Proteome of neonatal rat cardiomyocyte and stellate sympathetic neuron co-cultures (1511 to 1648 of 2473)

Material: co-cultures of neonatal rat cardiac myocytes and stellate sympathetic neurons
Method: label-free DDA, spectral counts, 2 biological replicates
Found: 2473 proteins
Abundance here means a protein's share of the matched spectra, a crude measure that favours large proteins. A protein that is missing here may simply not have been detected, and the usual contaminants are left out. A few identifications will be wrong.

| Gene | Description | Share (%) | Detected in |
| --- | --- | --- | --- |
| Acox3 | Peroxisomal acyl-coenzyme A oxidase 3 | 0.014 | 2/2 |
| Pld3 | 5'-3' exonuclease PLD3 | 0.014 | 2/2 |
| Cdipt | CDP-diacylglycerol--inositol 3-phosphatidyltransferase | 0.014 | 2/2 |
| Osbp | Oxysterol-binding protein | 0.014 | 2/2 |
| Cacybp | Calcyclin-binding protein | 0.014 | 2/2 |
| Xrn2 | 5'-3' exoribonuclease | 0.014 | 2/2 |
| Ssbp1 | Single-stranded DNA-binding protein, mitochondrial | 0.014 | 2/2 |
| Slc25a10 | Mitochondrial dicarboxylate carrier | 0.014 | 2/2 |
| Sgta | Small glutamine-rich tetratricopeptide repeat-containing protein alpha | 0.014 | 2/2 |
| Pmm2 | Phosphomannomutase | 0.014 | 2/2 |
| Itpa | Inosine triphosphate pyrophosphatase | 0.014 | 2/2 |
| Fahd2a | Oxaloacetate tautomerase Fahd2a, mitochondrial | 0.014 | 2/2 |
| Slc1a4 | Amino acid transporter | 0.014 | 2/2 |
| Ddx23 | Probable ATP-dependent RNA helicase DDX23 | 0.014 | 2/2 |
| Ilvbl | 2-hydroxyacyl-CoA lyase 2 | 0.014 | 2/2 |
| Cul1 | Cullin-1 | 0.014 | 2/2 |
| Pgm5 | Phosphoglucomutase-like protein 5 | 0.014 | 2/2 |
| Nrdc | Nardilysin | 0.014 | 2/2 |
| Vac14 | Protein VAC14 homolog | 0.014 | 2/2 |
| Prmt5 | Protein arginine N-methyltransferase 5 | 0.014 | 2/2 |
| Nit1 | Deaminated glutathione amidase | 0.014 | 2/2 |
| Akr7a2 | Aflatoxin B1 aldehyde reductase member 2 | 0.014 | 2/2 |
| Hectd1 | E3 ubiquitin-protein ligase | 0.014 | 2/2 |
| Rasa1 | Ras GTPase-activating protein 1 | 0.014 | 2/2 |
| Prpf40a | Pre-mRNA processing factor 40 homolog A | 0.014 | 2/2 |
| Dab2 | Disabled homolog 2 | 0.014 | 2/2 |
| Hsd11b1 | 11-beta-hydroxysteroid dehydrogenase 1 | 0.014 | 2/2 |
| Mtor | Serine/threonine-protein kinase mTOR | 0.014 | 2/2 |
| Slc12a4 | Solute carrier family 12 member 4 | 0.014 | 2/2 |
| Plxdc2 | Plexin domain containing 2 | 0.013 | 2/2 |
| Vps26b | Similar to Vacuolar protein sorting 26 homolog (VPS26 protein homolog), isoform CRA_a | 0.013 | 2/2 |
| Sun2 | Similar to SUN2 (Predicted), isoform CRA_a | 0.013 | 2/2 |
| Gucy1b1 | Guanylate cyclase soluble subunit beta-1 | 0.013 | 2/2 |
| Rps6ka3 | Ribosomal protein S6 kinase | 0.013 | 2/2 |
| Pttg1ip | Pituitary tumor-transforming gene 1 protein-interacting protein | 0.013 | 2/2 |
| Vps35l | VPS35 endosomal protein-sorting factor-like | 0.013 | 2/2 |
| Capn1 | Calpain-1 catalytic subunit | 0.013 | 2/2 |
| Arsa | Arylsulfatase A | 0.013 | 1/2 |
| Dpp4 | Dipeptidyl peptidase 4 | 0.013 | 1/2 |
| Syne1 | Spectrin repeat containing nuclear envelope protein 1 | 0.013 | 1/2 |
| Cyb5r1 | NADH-cytochrome b5 reductase 1 | 0.013 | 1/2 |
| Sec24b | SEC24 homolog B, COPII coat complex component | 0.013 | 1/2 |
| Akr1c9 | 3-alpha-hydroxysteroid dehydrogenase | 0.013 | 1/2 |
| Mcm3 | DNA replication licensing factor MCM3 | 0.013 | 1/2 |
| Lmod2 | Leiomodin-2 | 0.013 | 1/2 |
| Clpp | ATP-dependent Clp protease proteolytic subunit | 0.013 | 1/2 |
| Dbn1 | Drebrin | 0.013 | 1/2 |
| Ankrd1 | Ankyrin repeat domain-containing protein 1 | 0.013 | 1/2 |
| Ociad1 | OCIA domain-containing protein 1 | 0.013 | 1/2 |
| Snrpd2 | snRNP core protein D2 | 0.012 | 2/2 |
| Rnmt | mRNA cap guanine-N(7) methyltransferase | 0.012 | 2/2 |
| Gnl3 | Guanine nucleotide-binding protein-like 3 | 0.012 | 2/2 |
| Eif2b4 | Translation initiation factor eIF2B subunit delta | 0.012 | 2/2 |
| Clpx | ATP-dependent clpX-like chaperone, mitochondrial | 0.012 | 2/2 |
| Umps | Uridine 5'-monophosphate synthase | 0.012 | 2/2 |
| Gpx7 | Glutathione peroxidase | 0.012 | 2/2 |
| Snrpb2 | Small nuclear ribonucleoprotein polypeptide B2 | 0.012 | 2/2 |
| Sugt1 | Protein SGT1 homolog | 0.012 | 2/2 |
| Diablol1 | Diablo IAP-binding mitochondrial protein | 0.012 | 2/2 |
| Srrm2 | Serine/arginine repetitive matrix 2 | 0.012 | 2/2 |
| Ikbip | Inhibitor of nuclear factor kappa-B kinase-interacting protein | 0.012 | 2/2 |
| Raly | RALY heterogeneous nuclear ribonucleoprotein | 0.012 | 2/2 |
| Myo1b | Unconventional myosin-Ib | 0.012 | 2/2 |
| Smu1 | WD40 repeat-containing protein SMU1 | 0.012 | 2/2 |
| Ppp1cb | Serine/threonine-protein phosphatase PP1-beta catalytic subunit | 0.012 | 2/2 |
| Inpp5a | Inositol polyphosphate-5-phosphatase A | 0.012 | 2/2 |
| Ndufa7 | NADH dehydrogenase [ubiquinone] 1 alpha subcomplex subunit 7 | 0.012 | 2/2 |
| Cdk5 | Cyclin-dependent kinase 5 | 0.012 | 2/2 |
| Cops7a | COP9 signalosome subunit 7A | 0.012 | 2/2 |
| Fzd1 | Frizzled-1 | 0.012 | 2/2 |
| Uqcr10 | Complex III subunit 9 | 0.012 | 2/2 |
| Fabp4 | Fatty acid-binding protein, adipocyte | 0.012 | 2/2 |
| Fmr1 | Fragile X messenger ribonucleoprotein 1 | 0.012 | 2/2 |
| Acin1 | Apoptotic chromatin condensation inducer in the nucleus | 0.012 | 2/2 |
| Cnbp | CCHC-type zinc finger nucleic acid binding protein | 0.012 | 2/2 |
| Psmd5 | 26S proteasome non-ATPase regulatory subunit 5 | 0.012 | 2/2 |
| S100a6 | Protein S100-A6 | 0.012 | 2/2 |
| Atp13a1 | Endoplasmic reticulum transmembrane helix translocase | 0.012 | 2/2 |
| Tra2b | Transformer-2 protein homolog beta | 0.012 | 2/2 |
| Edc4 | Enhancer of mRNA-decapping protein 4 | 0.012 | 2/2 |
| Pum3 | Pumilio homolog 3 | 0.012 | 2/2 |
| Txnip | Thioredoxin-interacting protein | 0.012 | 2/2 |
| Nup214 | Nucleoporin 214 | 0.012 | 2/2 |
| Puf60 | Poly(U)-binding-splicing factor PUF60 | 0.012 | 2/2 |
| Mrpl39 | Mitochondrial ribosomal protein L39 | 0.012 | 2/2 |
| Bckdha | 2-oxoisovalerate dehydrogenase subunit alpha, mitochondrial | 0.012 | 2/2 |
| Ik | Protein Red | 0.012 | 2/2 |
| Rps20 | Small ribosomal subunit protein uS10 | 0.012 | 2/2 |
| Ndufb5 | NADH dehydrogenase [ubiquinone] 1 beta subcomplex subunit 5, mitochondrial | 0.012 | 2/2 |
| Rab18 | Ras-related protein Rab-18 | 0.012 | 2/2 |
| Rab5a | Ras-related protein Rab-5A | 0.012 | 2/2 |
| Cope | Coatomer subunit epsilon | 0.012 | 2/2 |
| Dnaja3 | DnaJ homolog subfamily A member 3, mitochondrial | 0.012 | 2/2 |
| Tomm40 | Mitochondrial import receptor subunit TOM40 homolog | 0.012 | 2/2 |
| Bzw2 | eIF5-mimic protein 1 | 0.012 | 2/2 |
| Sil1 | Nucleotide exchange factor SIL1 | 0.012 | 2/2 |
| Acy1a | Aminoacylase-1A | 0.012 | 2/2 |
| Slc1a5 | Neutral amino acid transporter B(0) | 0.012 | 2/2 |
| Rras2 | RCG40097 | 0.012 | 2/2 |
| Csnk1a1 | Casein kinase I isoform alpha | 0.012 | 2/2 |
| Bcl2l13 | Bcl2-like 13 | 0.012 | 2/2 |
| Qdpr | Dihydropteridine reductase | 0.012 | 2/2 |
| Rtca | RNA 3'-terminal phosphate cyclase | 0.012 | 2/2 |
| Sart3 | Spliceosome associated factor 3, U4/U6 recycling protein | 0.012 | 2/2 |
| Gstt2 | Glutathione S-transferase theta-2 | 0.012 | 2/2 |
| Celf2 | CUGBP Elav-like family member 2 | 0.012 | 2/2 |
| Timm50 | Mitochondrial import inner membrane translocase subunit TIM50 | 0.012 | 2/2 |
| Clasp1 | Cytoplasmic linker associated protein 1 | 0.012 | 2/2 |
| Npepl1 | Aminopeptidase-like 1 | 0.012 | 2/2 |
| Tbcb | Tubulin-folding cofactor B | 0.012 | 2/2 |
| Rala | Ras-related protein Ral-A | 0.012 | 2/2 |
| ENSRNOG00000063112 | UDP-glucose glycoprotein glucosyltransferase 2 | 0.012 | 2/2 |
| Rab34 | Ras-related protein Rab-34 | 0.012 | 2/2 |
| Yjefn3 | NADH dehydrogenase [ubiquinone] 1 alpha subcomplex subunit 13 | 0.012 | 2/2 |
| Mboat7 | Leukocyte receptor cluster member 4 | 0.012 | 2/2 |
| Cox7b | Cytochrome c oxidase subunit 7B, mitochondrial | 0.012 | 2/2 |
| Stk25 | non-specific serine/threonine protein kinase | 0.012 | 2/2 |
| Acat2 | Acetyl-CoA acetyltransferase, cytosolic | 0.012 | 2/2 |
| Ndufa11 | NADH dehydrogenase [ubiquinone] 1 alpha subcomplex subunit 11 | 0.012 | 2/2 |
| Dnaja1 | DnaJ homolog subfamily A member 1 | 0.012 | 2/2 |
| Ppa2 | inorganic diphosphatase | 0.012 | 2/2 |
| Lxn | Latexin | 0.012 | 2/2 |
| Pi4k2a | Phosphatidylinositol 4-kinase type 2-alpha | 0.012 | 2/2 |
| Rhot1 | Mitochondrial Rho GTPase | 0.012 | 2/2 |
| Pacsin3 | Protein kinase C and casein kinase substrate in neurons 3 | 0.012 | 2/2 |
| rCG_50095 | RCG50095 | 0.012 | 2/2 |
| Ctsl | Procathepsin L | 0.012 | 2/2 |
| Rps28 | Small ribosomal subunit protein eS28 | 0.012 | 2/2 |
| Mtap | S-methyl-5'-thioadenosine phosphorylase | 0.012 | 2/2 |
| Rps27 | Small ribosomal subunit protein eS27 | 0.012 | 2/2 |
| Sf3a2 | Splicing factor 3A subunit 2 | 0.012 | 2/2 |
| Kdelr2 | ER lumen protein-retaining receptor 2 | 0.012 | 2/2 |
| Ghitm | Growth hormone-inducible transmembrane protein | 0.012 | 2/2 |
| Ctps1 | CTP synthase | 0.012 | 2/2 |
| Mbnl1 | Muscleblind-like protein 1 | 0.012 | 2/2 |
| Ptpn9 | Tyrosine-protein phosphatase non-receptor type 9 | 0.012 | 2/2 |
| Gstm1 | Glutathione S-transferase Mu 1 | 0.012 | 2/2 |
| Ubxn4 | UBX domain-containing protein 4 | 0.012 | 2/2 |